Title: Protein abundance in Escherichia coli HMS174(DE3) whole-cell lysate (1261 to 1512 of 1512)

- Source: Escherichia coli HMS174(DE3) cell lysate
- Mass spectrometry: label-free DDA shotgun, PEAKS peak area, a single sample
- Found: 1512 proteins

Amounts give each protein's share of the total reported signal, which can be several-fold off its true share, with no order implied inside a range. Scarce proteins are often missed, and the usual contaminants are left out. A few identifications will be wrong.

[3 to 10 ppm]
L-arabinose isomerase (CDY54592.1); conserved protein (CDY54636.1); dephospho-CoA kinase (CDY54692.1); deoxyguanosine triphosphate triphosphohydrolase (CDY54829.1); undecaprenyl diphosphate synthase (CDY54860.1); RseP zinc protease signal peptide peptidase (CDY54864.1); DNA polymerase III alpha subunit subunit of DNA polymerase III core enzyme and DNA polymerase III holoenzyme (CDY54891.1); conserved protein (CDY54907.1); predicted DNA-binding transcriptional regulator LYSR-type (CDY54943.1); predicted C-N hydrolase family amidase NAD(P)-binding (CDY54964.1); predicted amidotransferase (CDY54972.1); predicted deaminase with metallo-dependent hydrolase domain (CDY55223.1); conserved protein (CDY55375.1); shikimate kinase II (CDY55378.1).
predicted protein (CDY55383.1); S-adenosylmethionine:tRNA ribosyltransferase-isomerase (CDY55426.1); 2-dehydropantoate 2-reductase (CDY55470.1); predicted inner membrane protein (CDY55557.1); CDY55577.1; lipoyl(octanoyl) transferase (CDY56010.1); 23S rRNA m[3]Psi1915 methyltransferase (CDY56024.1); predicted transferase with NAD(P)-binding Rossmann-fold domain (CDY56339.1); predicted membrane fusion protein (CDY56368.1); 23S rRNA pseudouridine synthase (CDY57133.1); heat shock protein HslJ (CDY57759.1); ribosomal-protein-L12-serine acetyltransferase (CDY57868.1); predicted class I aldolase (CDY58087.1); conserved protein (CDY58150.1).
conserved protein (CDY58420.1); predicted lipoprotein (CDY58762.1); predicted inner membrane protein (CDY58785.1); excinuclease ABC subunit C (CDY59052.1); DNA-cytosine methyltransferase (CDY59152.1); L D-transpeptidase ErfK (CDY59202.1); CP4-44 prophage (CDY59225.1); predicted pseudouridine 5'-phosphate glycosidase (CDY59622.1); isochorismate synthase 2 (CDY59865.1); cell division protein DedD (CDY59976.1); conserved protein predicted endonuclease (CDY60012.1); predicted outer membrane lipoprotein (CDY60237.1); N-acetylmuramoyl-L-alanine amidase 1 (CDY60242.1); 23S rRNA m[2]A2503 methyltransferase (CDY60446.1).
Hsc20 co-chaperone that acts with Hsc66 in IscU iron-sulfur cluster assembly (CDY60472.1); BamD subunit of Outer Membrane Protein Assembly Complex (CDY60630.1); glycine betaine / proline ABC transporter-ATP binding subunit subunit of proline ABC transporter (CDY60794.1); hydrogenase 3 maturation protease (CDY60888.1); predicted oxidoreductase FAD/NAD(P)-binding domain (CDY61326.1); 23S rRNA m[2]G1835 methyltransferase (CDY61787.1); D-altronate dehydratase (CDY61812.1); sulfate / thiosulfate ABC transporter-periplasmic binding protein Sbp subunit of sulfate ABC transporter (CDY62506.1); FMN phosphatase (CDY62725.1); uroporphyrinogen III synthase (CDY62743.1); RecG DNA helicase (CDY63016.1); YiaJ DNA-binding transcriptional repressor (CDY63191.1); acid stress chaperone (CDY63327.1); CDY63359.1.
peptidoglycan synthetase (CDY63540.1); uroporphyrin III C-methyltransferase [multifunctional] (CDY63592.1); beta-lactamase (CDY64094.1); EF-P-lysine lysyltransferase (CDY64104.1); oligoribonuclease (CDY64114.1); TreR transcriptional repressor (CDY64253.1); predicted alcohol dehydrogenase Zn-dependent and NAD(P)-binding (CDY64309.1); DNA recombination protein (CDY64541.1).

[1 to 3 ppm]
diadenosine tetraphosphatase (CDY54557.1); PdhR DNA-binding transcriptional dual regulator (CDY54714.1); YadG subunit of YadG/YadH ABC transporter (CDY54744.1); tRNA[Ile]-lysidine synthetase (CDY54898.1); outer membrane lipoprotein NlpE involved in surface sensing (CDY54912.1); predicted transporter (CDY55187.1); alkaline phosphatase (CDY55367.1); BolA DNA-binding transcriptional dual regulator subunit of Grx4-BolA complex (CDY55494.1); recombination and repair subunit of RecFOR complex (CDY55597.1); CDY55928.1; conserved protein (CDY56039.1); apolipoprotein N-acyltransferase (CDY56066.1); fructose 1 6-bisphosphatase / pyridoxal phosphatase (CDY56300.1); FMN phosphatase (CDY56494.1); ribosomal protein S6 modification protein (CDY56516.1); conserved protein with a nucleotide triphosphate hydrolase domain (CDY56579.1); ClpA subunit of ClpA ATP-dependent protease specificity component and chaperone ClpAP and ClpAXP (CDY56590.1); CydD subunit of glutathione ABC transporter CydDC (CDY56605.1); conserved protein (CDY56684.1); macrodomain Ter protein (CDY56790.1); DNA helicase IV (CDY56810.1).
predicted protein (CDY56913.1); flagellar biosynthesis hook-filament junction protein 1 subunit of Flagellum (CDY57114.1); predicted metallodependent hydrolase (CDY57163.1); LolC subunit of LolCDE ABC lipoprotein transporter (CDY57200.1); 23S rRNA pseudouridine 2457 synthase (CDY57249.1); FadR DNA-binding transcriptional dual regulator (CDY57316.1); cardiolipin synthase (CDY57458.1); predicted protein (CDY57583.1); conserved protein (CDY57653.1); murein peptide amidase A (CDY57668.1); PaaX DNA binding transcriptional repressor (CDY57800.1); predicted peptidase (CDY57889.1); YdcS subunit of YdcS/YdcT/YdcV/YdcU ABC transporter (CDY57908.1); gamma-aminobutyraldehyde dehydrogenase (CDY57913.1); conserved protein (CDY58141.1); RstA transcriptional regulator (CDY58270.1); UidR DNA-binding transcriptional repressor (CDY58295.1); member of SoxR-reducing complex (CDY58325.1); CDY58381.1; L-selenocysteine lyase (and L-cysteine desulfurase) subunit of selenocysteine lyase (CDY58455.1); aldehyde dehydrogenase (CDY58619.1).
DNA topoisomerase III (CDY58660.1); protease IV a signal peptide peptidase (CDY58668.1); methylglyoxal reductase (CDY58705.1); conserved inner membrane protein (CDY58865.1); predicted S-adenosyl-L-methionine-dependent methyltransferase (CDY58936.1); universal stress protein (CDY59008.1); UvrY transcriptional regulator (CDY59053.1); DNA gyrase inhibitor (CDY59243.1); putative transport protein (CDY59391.1); cytidine kinase / uridine kinase (CDY59403.1); BaeR transcriptional regulator (CDY59436.1); predicted enzyme (CDY59637.1); peptide ABC transporter-periplasmic binding protein subunit of YejA/YejB/YejE/YejF ABC transporter (CDY59651.1); RcsD phosphotransferase (CDY59749.1); conserved protein (CDY59867.1); predicted protein (CDY59996.1); predicted protein (CDY60303.1); reduced thioredoxin 2 (CDY60610.1); 2-dehydro-3-deoxyphosphoheptonate aldolase (CDY60645.1); EmrAB-TolC multidrug efflux transport system-membrane fusion protein (CDY60817.1); AscG DNA-binding transcriptional repressor (CDY60876.1).
conserved protein (CDY61024.1); CDY61078.1; cysteine sulfinate desulfinase (CDY61109.1); RecC subunit of RecBCD (CDY61134.1); GalR DNA-binding transcriptional dual regulator (CDY61174.1); isopentenyl diphosphate isomerase (CDY61285.1); 2-octaprenyl-6-methoxyphenol hydroxylase (CDY61332.1); predicted oxidoreductase (CDY61445.1); asparaginase II (CDY61450.1); 1-acylglycerol-3-phosphate O-acyltransferase (CDY61570.1); ADP-sugar pyrophosphatase subunit of ADP-sugar pyrophosphatase (CDY61610.1); CDY61615.1; D-alanyl-D-alanine endopeptidase (CDY62078.1); MlaF subunit of phospholipid ABC transporter (CDY62104.1); NanR DNA-binding transcriptional dual regulator (CDY62221.1); DegS serine endoprotease (CDY62237.1); conserved membrane protein predicted transporter (CDY62260.1); zinc homeostasis protein (CDY62320.1); stationary phase protein binds sigma 70 RNA polymerase subunit (CDY62339.1); pantothenate kinase (CDY62381.1); bifunctional biotin-[acetyl-CoA-carboxylase] ligase and transcriptional repressor (CDY62382.1).
conserved inner membrane protein (CDY62416.1); O-succinylhomoserine(thiol)-lyase / O-succinylhomoserine lyase (CDY62452.1); primosome factor N' (CDY62463.1); CytR DNA-binding transcriptional repressor (CDY62466.1); affects formate dehydrogenase-N (CDY62545.1); formate dehydrogenase-O beta subunit (CDY62550.1); molybdopterin guanine dinucleotide synthase (CDY62632.1); dTDP-glucose pyrophosphorylase 2 (CDY62771.1); dTDP-glucose 4 6-dehydratase 2 (CDY62775.1); rep helicase a single-stranded DNA dependent ATPase (CDY62795.1); 16S rRNA m[7]G527 methyltransferase (CDY62834.1); cell division inhibitor nucleoid occlusion (CDY63042.1); ADP-heptose:LPS heptosyltransferase II (CDY63091.1); tRNA (cytidine/uridine-2'-O)-ribose methyltransferase subunit of predicted rRNA methylase (CDY63118.1); conserved protein (CDY63126.1); ribosome-associated ATPase (CDY63376.1); 16S rRNA m[2]G966 methyltransferase (CDY63414.1); cell division protein FtsX subunit of FtsE/FtsX ABC transporter (CDY63423.1); leucine ABC transporter-periplasmic binding protein (CDY63431.1); maltodextrin phosphorylase (CDY63508.1); fructoselysine 6-phosphate deglycase (CDY63587.1).
conserved protein (CDY63948.1); AlsR DNA-binding transcriptional repressor (CDY63968.1); allose-6-phosphate isomerase / ribose-5-phosphate isomerase B (CDY63969.1); tRNA(i[6]A37) synthase (CDY64130.1); GTPase associated with the 50S subunit of the ribosome (CDY64134.1); NAD(P)H:quinone oxidoreductase (CDY64207.1); putative alpha-helix protein (CDY64245.1); restriction of methylated adenine (CDY64456.1); predicted rRNA methyltransferase (CDY64570.1).

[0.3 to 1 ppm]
conserved protein (CDY54944.1); ATP-dependent dsDNA exonuclease subunit of SbcCD ATP-dependent dsDNA exonuclease (CDY55402.1); thioesterase III (CDY55515.1); predicted transporter subunit: ATP-binding component of ABC superfamily (CDY55648.1); CDY55854.1; EntE subunit of Ap[4]A synthetase / 2 3-dihydroxybenzoate-AMP ligase and enterobactin synthase multienzyme complex (CDY55923.1); DsbG[reduced] subunit of protein disulfide oxidoreductase / periplasmic protein disulfide isomerase (CDY55951.1); YbhF subunit of YbhF/YbhR/YbhS ABC transporter (CDY56363.1); predicted DNA-binding transcriptional regulator (CDY56373.1); glutamine ABC transporter-membrane subunit (CDY56405.1); CDY56419.1; CydC subunit of glutathione ABC transporter CydDC (CDY56604.1); predicted outer membrane usher protein (CDY56746.1); paraquat-inducible protein B (CDY56773.1); DNA polymerase III delta prime subunit subunit of DNA polymerase III preinitiation complex and DNA polymerase III holoenzyme (CDY57162.1); dihydrofolate reductase / dihydromonapterin reductase (CDY58261.1); beta-D-glucuronidase (CDY58294.1); predicted DNA-binding transcriptional regulator (CDY58675.1); myristoyl-acyl carrier protein (ACP)-dependent acyltransferase (CDY58892.1); branch migration of Holliday structures (CDY58905.1); predicted protein (CDY59026.1); predicted DNA-binding response regulator in two-component system with YedV (CDY59166.1); nicotinate-nucleotide dimethylbenzimidazole phosphoribosyltransferase (CDY59203.1); cobinamide kinase / cobinamide-P guanylyltransferase (CDY59209.1); dTDP-glucose pyrophosphorylase (CDY59334.1); actin family protein (CDY59406.1); o-succinylbenzoate synthase (CDY59860.1).
2-succinyl-5-enolpyruvyl-6-hydroxy-3-cyclohexene-1-carboxylate synthase (CDY59864.1); 3-octaprenyl-4-hydroxybenzoate decarboxylase together with UbiG (CDY59972.1); tRNA pseudouridine synthase I (CDY59980.1); predicted oxidoreductase Zn-dependent and NAD(P)-binding (CDY60518.1); chorismate mutase / prephenate dehydrogenase (CDY60642.1); L-2-hydroxyglutarate oxidase (CDY60749.1); predicted protein (CDY60763.1); D-glucarate dehydratase (CDY61053.1); 2-acylglycerophosphoethanolamine acyltransferase / acyl-ACP synthetase (CDY61169.1); putative transcriptional regulator (CDY61242.1); CDY61292.1; fused tRNA nucleotidyltransferase / 2' 3'-cyclic phosphodiesterase / 2' nucleotidase and phosphatase (CDY61705.1); KbaZ subunit of tagatose-1 6-bisphosphate aldolase 1 (CDY61939.1); conserved protein (CDY62267.1); NADH pyrophosphatase (CDY62337.1); formate dehydrogenase-O alpha subunit (CDY62549.1); conserved protein (CDY62676.1); phosphate ABC transporter-ATP binding subunit (CDY62862.1); EnvC murein hydrolase (CDY63109.1); conserved protein (CDY63449.1); predicted alkyl sulfatase (CDY63955.1); ribonucleoside-triphosphate reductase subunit of anaerobic nucleoside-triphosphate reductase activating system (CDY64250.1); LptG subunit of LptABCFG ABC transporter (CDY64290.1); Tsr subunit of MCP-I (CDY64465.1).

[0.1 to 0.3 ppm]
predicted amino acid dehydrogenase with NAD(P)-binding domain and ferridoxin-like domain (CDY55186.1); 2-hydroxy-6-ketonona-2 4-dienedioate hydrolase subunit of 2-hydroxy-6-oxononatrienedioate hydrolase (CDY55283.1); conserved protein (CDY56778.1); flagellar biosynthesis (CDY57115.1); predicted aminodeoxychorismate lyase (CDY57159.1); peptide ABC transporter SapABCDF-periplasmic binding protein subunit of peptide uptake ABC transporter (CDY57578.1); arginine succinyltransferase (CDY58620.1); CDY58756.1; conserved protein (CDY58929.1); dTDP-4-dehydrorhamnose reductase subunit of dTDP-L-rhamnose synthetase (CDY59335.1); predicted acyltransferase (CDY61188.1); predicted peptidase (CDY61247.1); ExuR DNA-binding transcriptional repressor (CDY61821.1); EnvZ sensory histidine kinase (CDY63525.1); fumarase B (CDY64037.1); UlaR DNA-binding transcriptional repressor (CDY64166.1); DnaT subunit of primosome (CDY64479.1).

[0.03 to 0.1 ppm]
putative zinc peptidase (CDY58032.1); ZnuA subunit of ZnuA/ZnuB/ZnuC ABC transporter (CDY58895.1); predicted 5-keto 4-deoxyuronate isomerase (CDY61184.1); CDY62393.1; pantetheine-phosphate adenylyltransferase subunit of phosphopantetheine adenylyltransferase (CDY63057.1); DcuR transcriptional activator (CDY64044.1).